Sus scrofa DNAJC3 – DnaJ homolog subfamily C member 3 [I3LBK9]

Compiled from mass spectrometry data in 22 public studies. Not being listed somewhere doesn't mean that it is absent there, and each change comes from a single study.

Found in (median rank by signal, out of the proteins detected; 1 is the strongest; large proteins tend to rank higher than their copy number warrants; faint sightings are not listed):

pancreas	#420 of 6500 (2 studies, 280 to 550)
anterior pituitary cells	#480 of 6400 (1 study)
endometrium	#520 of 5100 (1 study)
granulosa cells	#670 of 3700 (2 studies, 500 to 840)
liver	#1000 of 3700 (2 studies, 890 to 1100)
kidney	#1100 of 3300 (1 study)
pancreatic ductal organoids	#2200 of 8300 (1 study)
lung	#1700 of 4600 (1 study)
vocal fold	#1100 of 1600 (1 study)
lung	#1700 of 4200 (2 studies, 1300 to 2100)
cerebral cortex	#1800 of 4600 (1 study)
distal colon	#1600 of 3200 (1 study)
left atrium	#2100 of 5200 (1 study)
left ventricle	#2100 of 5000 (1 study)
IPEC-J2 cells	#1400 of 2000 (1 study)
right ventricle	#2200 of 5000 (1 study)
right atrium	#2200 of 5200 (1 study)
lung lower lobe	#1900 of 3200 (1 study)
jejunum	#2100 of 3500 (1 study)
lung upper lobe	#2000 of 2900 (1 study)
cecum	#2200 of 3500 (1 study)
caudate nucleus	#2600 of 5100 (1 study)
stomach pylorus	#2100 of 3000 (1 study)

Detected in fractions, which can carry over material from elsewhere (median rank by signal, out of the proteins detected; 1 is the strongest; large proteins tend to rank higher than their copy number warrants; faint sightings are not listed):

seminal plasma, extracellular vesicles	#420 of 1700 (1 study)
liver, microsomes	#500 of 1800 (1 study)

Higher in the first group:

6 months vs 0 months old, large-body Lijiang pigs, in longissimus dorsi muscle of large-body Lijiang pigs: 1.7× (n=3)